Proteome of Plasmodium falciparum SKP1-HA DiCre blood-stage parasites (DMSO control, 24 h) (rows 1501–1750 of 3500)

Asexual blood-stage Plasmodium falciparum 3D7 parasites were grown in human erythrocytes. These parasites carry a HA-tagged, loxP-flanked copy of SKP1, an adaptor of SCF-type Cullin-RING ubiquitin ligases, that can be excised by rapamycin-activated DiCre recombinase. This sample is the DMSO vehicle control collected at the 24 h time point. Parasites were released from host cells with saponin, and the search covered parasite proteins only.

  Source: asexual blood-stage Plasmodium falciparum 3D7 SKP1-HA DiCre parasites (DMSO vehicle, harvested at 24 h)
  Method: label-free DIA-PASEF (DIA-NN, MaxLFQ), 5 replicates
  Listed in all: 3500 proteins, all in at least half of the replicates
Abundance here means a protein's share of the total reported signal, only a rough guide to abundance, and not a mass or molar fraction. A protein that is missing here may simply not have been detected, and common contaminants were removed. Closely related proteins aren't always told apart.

| gene name | accession | protein | amount (ppm) | found in |
| --- | --- | --- | --- | --- |
| PF3D7_1407300 | Q8IM21 | Pre-mRNA-splicing factor 38B, putative | 79 | 5/5 |
| PF3D7_1409000 | Q8IM06 | WD repeat-containing protein, putative | 78 | 5/5 |
| prx | Q5MYR6 | Peroxiredoxin | 78 | 5/5 |
| PF3D7_1133100 | Q8II33 | Uncharacterized protein | 78 | 5/5 |
| PF3D7_1316600 | Q8IEE9 | choline-phosphate cytidylyltransferase | 78 | 5/5 |
| PF3D7_1212100 | Q8I5T1 | Peripheral plastid protein 1, putative | 78 | 5/5 |
| PF3D7_1020000 | Q8IJK1 | RNA-binding protein 34, putative | 78 | 5/5 |
| PF3D7_1345600 | A0A5K1K8Y1 | Inner membrane complex protein | 78 | 5/5 |
| PF3D7_1437400 | Q8IL92 | Pantothenate kinase 2, putative | 78 | 5/5 |
| PF3D7_0311300 | O77353 | Phosphatidylinositol 3- and 4-kinase, putative | 77 | 5/5 |
| PF3D7_0927300 | Q8I2N6 | Fumarate hydratase | 77 | 5/5 |
| PF3D7_0821300 | Q8IB47 | ATP-dependent RNA helicase DHX36, putative | 77 | 5/5 |
| PF3D7_1345900 | A0A5K1K999 | Kinetochore protein SPC25 | 77 | 5/5 |
| PF3D7_1332000 | Q8IE08 | Syntaxin, Qa-SNARE family | 77 | 5/5 |
| PF3D7_1122300 | Q8IIE3 | Uncharacterized protein | 77 | 5/5 |
| PF3D7_0802400 | Q8IAM4 | Uncharacterized protein | 77 | 5/5 |
| PF3D7_1101100 | Q8IIY5 | Rifin | 77 | 5/5 |
| PF3D7_0211200 | O96193 | Ras-related protein Rab-5A | 77 | 5/5 |
| PF3D7_1435000 | Q8ILB4 | Cytochrome c oxidase assembly protein COX15, putative | 77 | 5/5 |
| PDEbeta | Q8I6Z7 | Dual 3',5'-cyclic-AMP and -GMP phosphodiesterase beta | 77 | 5/5 |
| PF3D7_1006500 | Q8IJX6 | Uncharacterized protein | 77 | 5/5 |
| PF3D7_0104300 | Q8I296 | Ubiquitin carboxyl-terminal hydrolase 1, putative | 77 | 5/5 |
| PF3D7_0310800 | O77359 | Uncharacterized protein | 77 | 4/5 |
| PF3D7_1421100 | Q8ILN9 | Uncharacterized protein | 77 | 5/5 |
| PF3D7_0506800 | Q8I434 | Transcription factor 25, putative | 76 | 5/5 |
| PF3D7_0715600 | Q8IBU4 | GTP-binding translation elongation factor tu family protein, putative | 76 | 5/5 |
| PF3D7_1119500 | Q8IIH2 | AP-4 complex subunit mu, putative | 76 | 5/5 |
| PF3D7_0412200 | Q9U0G8 | Uncharacterized protein | 76 | 5/5 |
| PF3D7_0729100 | C0H4Q1 | Allantoicase domain-containing protein | 76 | 5/5 |
| PF3D7_0714200 | Q8IBV5 | Uncharacterized protein | 76 | 5/5 |
| PF3D7_1023200 | Q8IJH3 | Orotidine 5'-phosphate decarboxylase | 76 | 5/5 |
| PF3D7_1148000 | Q8IHP1 | Serine/threonine protein kinase, putative | 76 | 5/5 |
| PFC0225c | O97235 | Elongation factor Ts, mitochondrial | 76 | 5/5 |
| PF3D7_1322200 | A0A5K1K9E8 | TOG domain-containing protein | 76 | 5/5 |
| PF3D7_0311600 | O77351 | Dolichyl-diphosphooligosaccharide--protein glycosyltransferase subunit 1 | 76 | 5/5 |
| PF3D7_0112000 | Q8I226 | TatD-like deoxyribonuclease | 76 | 5/5 |
| PF3D7_0321400 | C0H482 | Protein kinase, putative | 75 | 5/5 |
| PF3D7_1222500 | Q8I5J0 | Diphthine--ammonia ligase | 75 | 5/5 |
| PF3D7_1237500 | Q8I548 | Uncharacterized protein | 75 | 5/5 |
| PF3D7_1315700 | Q8IEF7 | tRNA (adenine(58)-N(1))-methyltransferase | 75 | 5/5 |
| PF3D7_0822100 | Q8IB55 | Mediator of RNA polymerase II transcription subunit 7 | 75 | 5/5 |
| PF41 | Q8I1Y0 | Merozoite surface protein P41 | 75 | 5/5 |
| PF3D7_1130500 | Q8II59 | Conserved oligomeric Golgi complex subunit 2, putative | 75 | 5/5 |
| PF3D7_0803500 | Q8IAN5 | AAA family ATPase, putative | 75 | 5/5 |
| PF3D7_0821500 | Q8IB49 | Ribosomal RNA small subunit methyltransferase NEP1, putative | 75 | 5/5 |
| PF3D7_0218700 | O96267 | Pre-mRNA-processing protein 45, putative | 74 | 5/5 |
| PF3D7_0920700 | Q8I2U6 | CRAL/TRIO domain-containing protein, putative | 74 | 5/5 |
| PF3D7_0416400 | C0H4A7 | histone acetyltransferase | 74 | 5/5 |
| PF3D7_0616200 | C6KT03 | Kinetochore protein NDC80 | 74 | 5/5 |
| PF3D7_0910400 | Q8I348 | Selenide water dikinase, putative | 74 | 5/5 |
| PF3D7_1440100 | Q8IL69 | Rad21/Rec8-like protein N-terminal domain-containing protein | 74 | 5/5 |
| PF3D7_0812100 | Q8IAV6 | Proteasome activator complex subunit 4, putative | 74 | 5/5 |
| PF3D7_1461200 | A0A144A2N8 | U3 small nucleolar ribonucleoprotein protein IMP3, putative | 74 | 5/5 |
| PF3D7_1234100 | Q8I581 | Bromodomain protein, putative | 74 | 5/5 |
| PF3D7_1016200 | Q8IJN4 | Rab3 GTPase-activating protein non-catalytic subunit, putative | 74 | 5/5 |
| PF3D7_1359300 | Q8IDB6 | Exosome complex exonuclease RRP44 | 74 | 5/5 |
| PF3D7_1328400 | C0H5E6 | DUF1279 domain-containing protein | 73 | 4/5 |
| PFA_0530c | Q8I236 | Adenylate kinase isoenzyme 6 homolog | 73 | 5/5 |
| APE1 | O97240 | DNA-(apurinic or apyrimidinic site) endonuclease | 73 | 5/5 |
| PF3D7_0316900 | O77387 | E3 ubiquitin-protein ligase, putative | 73 | 5/5 |
| PF3D7_1215100 | Q8I5Q5 | SUN domain-containing protein, putative | 73 | 5/5 |
| PF3D7_1010100 | Q8IJU4 | PI31 domain-containing protein, putative | 73 | 5/5 |
| PF3D7_1205800 | Q8I5Y7 | High mobility group protein B3, putative | 73 | 5/5 |
| PF3D7_0904100 | Q8I3A8 | AP-4 complex subunit epsilon, putative | 73 | 5/5 |
| PF3D7_1210100 | Q8I5U8 | Syntaxin, Qa-SNARE family | 73 | 5/5 |
| PF3D7_1415000 | Q8ILU6 | Uracil-DNA glycosylase | 73 | 5/5 |
| PF3D7_1237600 | A0A144A0C0 | Periodic tryptophan protein 1, putative | 73 | 5/5 |
| PF3D7_1307100 | Q8IEP4 | U3 small nucleolar RNA-associated protein 6, putative | 73 | 5/5 |
| PF3D7_0820700 | Q8I6S5 | 2-oxoglutarate dehydrogenase E1 component | 73 | 5/5 |
| PF3D7_0824800 | Q8IB82 | Uncharacterized protein | 73 | 5/5 |
| PF3D7_1363200 | Q8ID74 | Bifunctional polynucleotide phosphatase/kinase | 72 | 5/5 |
| PF3D7_0930600.1 | Q8I2K8 | Peptidyl-prolyl cis-trans isomerase | 72 | 5/5 |
| PF3D7_1124000 | Q8IIC3 | Endoplasmic reticulum oxidoreductin, putative | 72 | 5/5 |
| PF3D7_0811500 | A0A5K1K956 | Histone-arginine methyltransferase CARM1, putative | 72 | 5/5 |
| PF3D7_0803100 | Q8IAN1 | U3 small nucleolar RNA-associated protein 14, putative | 72 | 5/5 |
| PF3D7_0923200 | C0H553 | NADPH--hemoprotein reductase | 72 | 5/5 |
| PF3D7_0709100 | Q8IBZ8 | Cg1 protein | 72 | 5/5 |
| PF3D7_1209400 | Q8I5V5 | Probable cytosolic iron-sulfur protein assembly protein CIAO1 homolog | 72 | 5/5 |
| PF3D7_1439100 | Q8IL78 | DEAD/DEAH box helicase, putative | 72 | 5/5 |
| PF3D7_1339300 | A0A5K1K8I2 | Uncharacterized protein | 72 | 5/5 |
| PF3D7_0522600 | Q8I3N7 | Inner membrane complex protein | 72 | 5/5 |
| PF3D7_0629800 | C6KTD3 | Cullin-like protein, putative | 72 | 5/5 |
| PF3D7_1235900 | A0A144A2S8 | Pre-mRNA-splicing factor SYF1, putative | 72 | 5/5 |
| PF3D7_1113800 | Q8IIM4 | Uncharacterized protein | 71 | 5/5 |
| PF3D7_0212100 | O96201 | Transcription factor with AP2 domain(S) | 71 | 5/5 |
| PF3D7_0501800 | Q8I482 | Protein HIRA | 71 | 5/5 |
| PF3D7_1333600 | Q8IDZ2 | U3 small nucleolar RNA-associated protein 4, putative | 71 | 5/5 |
| PF3D7_0730300 | Q8IBF6 | AP2 domain transcription factor AP2-L, putative | 71 | 5/5 |
| PF3D7_0513200 | Q8I3X5 | RSE1/DDB1/CPSF1 C-terminal domain-containing protein | 71 | 5/5 |
| METAP1b | Q8IJP2 | Methionine aminopeptidase 1b | 71 | 5/5 |
| PF3D7_0807000 | C0H4S5 | YEATS domain-containing protein, putative | 71 | 5/5 |
| PF3D7_1468800 | Q8IKE9 | Splicing factor U2AF large subunit, putative | 71 | 5/5 |
| PF3D7_API03600 | A0A140KXW9 | Chaperone protein ClpM | 71 | 5/5 |
| PFD0985w | Q8I1N6 | AP2/ERF domain-containing protein PFD0985w | 71 | 5/5 |
| PF3D7_1226400 | Q8I5F3 | Mic1 domain-containing protein | 71 | 5/5 |
| PF3D7_1415800 | Q8ILT8 | rRNA adenine N(6)-methyltransferase | 70 | 5/5 |
| PF3D7_0210700 | O96189 | Syntaxin, Qa-SNARE family | 70 | 5/5 |
| PF3D7_1135100 | Q8II13 | Protein phosphatase PPM8, putative | 70 | 5/5 |
| PF08_0048 | C0H4W3 | Probable ATP-dependent helicase PF08_0048 | 70 | 5/5 |
| PF3D7_1408700 | Q8IM09 | ubiquitinyl hydrolase 1 | 70 | 5/5 |
| PF3D7_0920900 | Q8I2U4 | U4/U6 snRNA-associated-splicing factor, putative | 70 | 5/5 |
| PF3D7_1420300 | Q8ILP7 | DNL-type zinc finger protein | 70 | 5/5 |
| PF3D7_0306500 | O97246 | Cytochrome c oxidase subunit ApiCOX35, putative | 70 | 5/5 |
| PF3D7_1309700 | Q8IEL8 | Vacuolar protein sorting-associated protein 18, putative | 70 | 5/5 |
| PF3D7_1451500 | Q8IKW1 | Pre-mRNA-splicing factor CWF18, putative | 70 | 5/5 |
| PF3D7_1440500 | Q8IL65 | Allantoicase, putative | 70 | 5/5 |
| PF3D7_1479000 | Q7KQL7 | Acyl-CoA synthetase | 70 | 5/5 |
| PF3D7_1013600 | Q8IJQ9 | Uncharacterized protein | 70 | 5/5 |
| PF3D7_1239000 | Q8I533 | HD superfamily phosphohydrolase protein, putative | 70 | 5/5 |
| PF3D7_0419500 | Q8I1P2 | Uncharacterized protein | 69 | 5/5 |
| PF3D7_1022500 | Q8I6U7 | Citrate synthase | 69 | 5/5 |
| PF3D7_1139100 | Q8IHX4 | RNA-binding protein, putative | 69 | 5/5 |
| PF3D7_0216400 | O96243 | Vacuolar protein sorting-associated protein 45 | 69 | 5/5 |
| PF3D7_1456500 | Q8IKR4 | SCD domain-containing protein | 69 | 5/5 |
| PF3D7_0303100 | O77314 | CLP1 P-loop domain-containing protein, putative | 69 | 5/5 |
| PF3D7_0719300 | Q8IBQ9 | Actin-related protein, putative | 69 | 5/5 |
| PF3D7_0215600 | O96235 | Uncharacterized protein | 69 | 5/5 |
| PF3D7_1122100 | Q8IIE5 | GPI transamidase component GPI16, putative | 69 | 5/5 |
| PF3D7_1002700 | Q8IK09 | Uncharacterized protein | 69 | 5/5 |
| PF3D7_0909900 | Q8I353 | Helicase SKI2W, putative | 69 | 5/5 |
| PF3D7_0823100 | C0H4X2 | RWD domain-containing protein, putative | 69 | 5/5 |
| PF3D7_0722700 | Q8IBM6 | Uncharacterized protein | 69 | 5/5 |
| PF3D7_1409900 | Q8ILZ6 | Phosphatidate cytidylyltransferase | 69 | 5/5 |
| PF3D7_0319900 | O97279 | Uncharacterized protein | 68 | 5/5 |
| PF3D7_0730200 | Q8IBF8 | AP complex subunit beta | 68 | 5/5 |
| PF3D7_0530200 | Q8I0U9 | Phosphoenolpyruvate/phosphate translocator | 68 | 5/5 |
| PF3D7_0521400 | Q8I3P8 | SUN domain-containing protein | 68 | 5/5 |
| PF3D7_1408200 | Q8IM14 | AP2 domain transcription factor AP2-G2, putative | 68 | 5/5 |
| PF3D7_0613500 | C6KSX7 | AP-3 complex subunit beta, putative | 68 | 5/5 |
| SUB1 | Q8I0V0 | Subtilisin-like protease 1 | 68 | 5/5 |
| PF3D7_1126400 | Q8IIA0 | Mediator of RNA polymerase II transcription subunit 21, putative | 68 | 5/5 |
| PF3D7_1011200.1 | Q8IJT3 | BET1-like protein, putative | 68 | 5/5 |
| PF3D7_1220100 | Q8I5L1 | Pre-mRNA-processing factor 17 | 68 | 5/5 |
| PF3D7_1107400 | Q8IIS8 | DNA repair protein RAD51 homolog | 68 | 5/5 |
| PF3D7_0415400 | Q8I1T3 | Coatomer subunit zeta | 67 | 5/5 |
| PF12 | C6KSX0 | Merozoite surface protein P12 | 67 | 5/5 |
| PF3D7_0412000 | Q9U0H0 | LITAF-like zinc finger protein, putative | 67 | 5/5 |
| PF3D7_0830700 | Q8IBD3 | Exported protein (Hyp9) | 67 | 5/5 |
| PF3D7_1349800 | Q8IDK1 | GPN-loop GTPase 3 | 67 | 5/5 |
| PF3D7_1133200 | Q8II32 | Erythrocyte membrane protein pfemp3 | 67 | 5/5 |
| PF3D7_1366400 | A0A5K1K9G4 | Rhoptry protein RHOP148 | 67 | 5/5 |
| PF3D7_1230500 | Q8I5B5 | WD repeat-containing protein, putative | 67 | 5/5 |
| PF3D7_0724700 | C0H4P2 | Uncharacterized protein | 67 | 5/5 |
| PF3D7_1447400 | C6S3I8 | Uncharacterized protein | 67 | 5/5 |
| PF3D7_1372400 | C0H5N0 | Acyl-CoA synthetase | 67 | 5/5 |
| PF3D7_1144600 | Q8IHS1 | Transcription initiation factor IIF subunit beta, putative | 66 | 5/5 |
| PF3D7_0520800 | A0A5K1K8L5 | Uncharacterized protein | 66 | 5/5 |
| PF3D7_1147700 | Q8IHP4 | ATP synthase subunit delta, mitochondrial, putative | 66 | 5/5 |
| PF3D7_1140700 | Q8IHV8 | Chromo domain-containing protein | 66 | 5/5 |
| PF3D7_1456300 | Q8IKR6 | Uncharacterized protein | 66 | 5/5 |
| PF3D7_0505100 | Q8I451 | Trafficking protein particle complex subunit 8, putative | 66 | 5/5 |
| PF3D7_1201900 | Q8I626 | Uncharacterized protein | 66 | 5/5 |
| PF3D7_0715000 | Q8IBV0 | 4-nitrophenylphosphatase | 66 | 5/5 |
| PF3D7_1461400 | Q8IKL8 | MORN repeat protein, putative | 66 | 5/5 |
| PF3D7_1464500 | Q8IKJ2 | Uncharacterized protein | 66 | 5/5 |
| PF3D7_0815800 | Q8IAZ5 | Vacuolar protein sorting-associated protein 9, putative | 66 | 5/5 |
| PF3D7_1448300 | Q8IKZ0 | Uncharacterized protein | 66 | 5/5 |
| PF3D7_1455200.1 | A0A144A2R4 | Methyltransferase, putative | 66 | 5/5 |
| PF3D7_1005500 | A0A143ZY29 | Regulator of nonsense transcripts 1, putative | 66 | 5/5 |
| PF3D7_1427400.2 | A0A144A1R2 | Uncharacterized protein | 66 | 5/5 |
| PF3D7_1425700 | Q8ILK6 | Uncharacterized protein | 66 | 5/5 |
| PF3D7_0526700 | Q8I3J8 | Uncharacterized protein | 65 | 5/5 |
| PF3D7_0709300 | Q8IBZ6 | Mediator of RNA polymerase II transcription subunit 14 | 65 | 5/5 |
| PF3D7_1219000 | Q8I5L7 | Formin 2 | 65 | 5/5 |
| PF3D7_1221000 | Q8I5K3 | Histone-lysine N-methyltransferase, H3 lysine-4 specific | 65 | 5/5 |
| PF3D7_1006600 | Q8IJX5 | Phosducin-like protein 3, putative | 65 | 5/5 |
| PF3D7_0513500 | Q8I3X2 | Mitochondrial import inner membrane translocase subunit TIM16, putative | 65 | 5/5 |
| PF3D7_1002000 | Q8IK16 | Uncharacterized protein | 65 | 5/5 |
| PF3D7_1433300 | Q8ILD0 | Chromatin assembly factor 1 P55 subunit, putative | 65 | 5/5 |
| PF3D7_1208100 | Q8I5W6 | U3 small nucleolar RNA-associated protein 20 domain-containing protein | 65 | 5/5 |
| PF3D7_1409300 | Q8IM03 | DNA damage-inducible protein 1, putative | 65 | 5/5 |
| PF3D7_0409300 | Q9U0J3 | Methyltransferase, putative | 65 | 5/5 |
| PFF0285c | C6KSQ6 | Probable DNA repair protein RAD50 | 65 | 5/5 |
| PF3D7_1463900 | Q8IKJ8 | EF-hand calcium-binding domain-containing protein, putative | 64 | 5/5 |
| PF3D7_0904600 | Q8I3A3 | Ubiquitin specific protease, putative | 64 | 5/5 |
| PF3D7_1469100 | Q8IKE6 | SNARE protein | 64 | 5/5 |
| PF3D7_1132000 | Q8II45 | Ubiquitin-like protein, putative | 64 | 5/5 |
| PF3D7_1364200 | A0A5K1K9A0 | Nucleoporin NUP205, putative | 64 | 5/5 |
| PF3D7_1305000 | Q8IER6 | MCL1 domain-containing protein, putative | 64 | 5/5 |
| PF3D7_0928900 | Q8I2M1 | Guanylate kinase | 64 | 5/5 |
| PF3D7_0923400 | Q8I2S2 | Uncharacterized protein | 64 | 5/5 |
| PF3D7_0409500 | C0H4A1 | NAD(P)-binding protein, putative | 64 | 5/5 |
| PF3D7_1221200 | Q8I5K1 | Uncharacterized protein | 64 | 4/5 |
| PF14_0366 | Q7KQM1 | DNA primase small subunit | 64 | 5/5 |
| PF3D7_0302000 | O97334 | Pre-mRNA-splicing factor PRP46, putative | 64 | 5/5 |
| PF3D7_1209000 | Q8I5V8 | Mago-binding protein, putative | 64 | 5/5 |
| PF3D7_1449700 | Q8IKX8 | Exosome complex exonuclease RRP6 | 64 | 5/5 |
| PF3D7_1304300 | Q8IES2 | Uncharacterized protein | 64 | 5/5 |
| PF3D7_0420400 | Q8IFQ7 | Ribosome-recycling factor | 63 | 5/5 |
| CDPK4 | Q8IBS5 | Calcium-dependent protein kinase 4 | 63 | 5/5 |
| PF3D7_1367400 | Q8ID34 | Uncharacterized protein | 63 | 5/5 |
| PF3D7_1224900 | Q8I5G8 | Splicing factor 3B subunit 6, putative | 63 | 5/5 |
| PF3D7_0818700 | C0H4V8 | DNA helicase, putative | 63 | 5/5 |
| PF3D7_0724100 | Q8IBL1 | Uncharacterized protein | 63 | 5/5 |
| PF3D7_1337200 | Q8IDW0 | 1-deoxy-D-xylulose-5-phosphate synthase | 63 | 5/5 |
| PF3D7_1304200.1 | A0A143ZWJ6 | Magnesium transporter | 63 | 5/5 |
| VPS26 | Q8I4T1 | Vacuolar protein sorting-associated protein 26 | 63 | 5/5 |
| PF3D7_1358200 | C0H5I8 | Uncharacterized protein | 63 | 5/5 |
| PF3D7_1012700 | Q8IJR8 | protein-serine/threonine phosphatase | 63 | 5/5 |
| PF3D7_0109200 | Q8I0V9 | Cleavage and polyadenylation specificity factor subunit 5 | 63 | 5/5 |
| PF3D7_0323500 | O97304 | Survival motor neuron-like protein | 63 | 5/5 |
| PF3D7_0909600 | Q8I356 | Uncharacterized protein | 63 | 5/5 |
| PF3D7_1132900 | Q8II35 | Glycine cleavage system H protein | 63 | 5/5 |
| PF3D7_1460100 | Q8IKN0 | FYVE and coiled-coil domain-containing protein | 63 | 5/5 |
| PF3D7_1463300 | Q8IKK3 | DNA polymerase alpha subunit B | 63 | 5/5 |
| PF3D7_1118600 | Q8III2 | Histone acetyltransferase | 63 | 5/5 |
| PF3D7_1010200 | Q8IJU3 | DNA2/NAM7 helicase, putative | 62 | 5/5 |
| PF3D7_0810200 | Q8IAT7 | ABC1 family, putative | 62 | 5/5 |
| PF3D7_0703300 | Q8IC37 | Uncharacterized protein | 62 | 5/5 |
| PF3D7_1238300 | Q8I540 | Pre-mRNA-splicing factor CWC22, putative | 62 | 5/5 |
| PF3D7_1303400 | Q8IET1 | LisH domain-containing protein, putative | 62 | 5/5 |
| PF3D7_1414500 | A0A144A1E4 | Atypical protein kinase, ABC-1 family, putative | 62 | 5/5 |
| PF3D7_0729500 | Q8I6Z2 | mRNA (N6-adenosine)-methyltransferase, putative | 62 | 5/5 |
| PF3D7_1333700 | Q8IDZ1 | Histone H3-like centromeric protein CSE4 | 62 | 5/5 |
| PF3D7_0323800 | O97306 | Uncharacterized protein | 62 | 5/5 |
| PF3D7_1326000 | A0A5K1K9E9 | Uncharacterized protein | 62 | 5/5 |
| PF3D7_0528000 | A0A5K1K941 | Proteasome maturation factor UMP1, putative | 62 | 5/5 |
| PF3D7_0214900 | O96229 | Rhoptry neck protein 6 | 62 | 5/5 |
| PF3D7_1009000 | Q8IJV5 | diphthine methyl ester synthase | 62 | 5/5 |
| PF3D7_1228800 | Q8I5D0 | WD repeat-containing protein, putative | 62 | 5/5 |
| PF3D7_1364400 | A0A5K1K8L4 | Uncharacterized protein | 62 | 5/5 |
| PF3D7_1408900 | Q8IM07 | tRNA-dihydrouridine synthase | 62 | 5/5 |
| PF3D7_1021300 | Q8IJJ0 | Apicoplast integral membrane protein, putative | 62 | 5/5 |
| PF3D7_0815400 | Q8IAZ1 | ATP synthase-associated protein, putative | 62 | 5/5 |
| PF3D7_0803000 | Q8IAN0 | Peptidyl-prolyl cis-trans isomerase | 62 | 5/5 |
| PF3D7_1360400 | A0A5K1K912 | Uncharacterized protein | 61 | 5/5 |
| PF3D7_1367500 | Q8ID33 | NADH-cytochrome b5 reductase, putative | 61 | 5/5 |
| PF3D7_1346400 | C0H5H6 | VPS13 domain-containing protein, putative | 61 | 5/5 |
| PF3D7_1110700 | A0A143ZXR3 | Actin-like protein, putative | 61 | 5/5 |
| PF3D7_0420100 | Q8I1N8 | Serine/threonine-protein kinase RIO2 | 61 | 5/5 |
| PF3D7_0816000 | Q8IAZ7 | Ribosome assembly protein RRB1, putative | 61 | 5/5 |
| PF3D7_0820200 | Q8IB37 | CDP-diacylglycerol--glycerol-3-phosphate 3-phosphatidyltransferase | 61 | 5/5 |
| PF3D7_0830400 | Q8IBD0 | CRA domain-containing protein, putative | 61 | 4/5 |
| PF3D7_0315400 | O97269 | Uncharacterized protein | 61 | 5/5 |
| PF3D7_1308400 | C0H5A6 | Uncharacterized protein | 61 | 5/5 |
| PF3D7_1022100 | C6S3D3 | protein-histidine N-methyltransferase | 61 | 5/5 |
| PF3D7_0501900 | Q8I481 | Trafficking protein particle complex subunit 13 N-terminal domain-containing protein | 61 | 5/5 |
| PF3D7_1435700.2 | A0A144A3H8 | Ataxin-2 like protein, putative | 61 | 5/5 |
| PF3D7_1249300 | Q8I4U1 | Protein phosphatase PPM4, putative | 61 | 5/5 |
| PF3D7_1448400 | Q8IKY9 | Ubiquitin-protein ligase, putative | 61 | 5/5 |
| PF3D7_0829100 | C0H4Y8 | Coiled-coil domain-containing protein 124, putative | 61 | 5/5 |
| PF3D7_0524600 | Q8I3L9 | 50S ribosomal protein L12, apicoplast, putative | 60 | 5/5 |
| PF3D7_0925200 | Q8I2Q6 | Ribosomal RNA-processing protein 8 | 60 | 5/5 |
| PF3D7_1309200 | Q8IEM2 | Protein phosphatase PPM6, putative | 60 | 5/5 |
| PF3D7_1031300 | Q8IJ92 | DNA endonuclease activator Ctp1 C-terminal domain-containing protein | 60 | 5/5 |
| PF3D7_1453000 | Q8IKU7 | Uncharacterized protein | 60 | 5/5 |
| PF3D7_0708500 | Q8IC04 | Heat shock protein 86 family protein | 60 | 5/5 |
| Q8I5Q6 | Q8I5Q6 |  | 60 | 5/5 |
| PF3D7_1473100 | Q8IKA7 | GTPase-activating protein, putative | 60 | 5/5 |
| PF3D7_0109500 | Q8I249 | N-acetyltransferase, GNAT family, putative | 60 | 5/5 |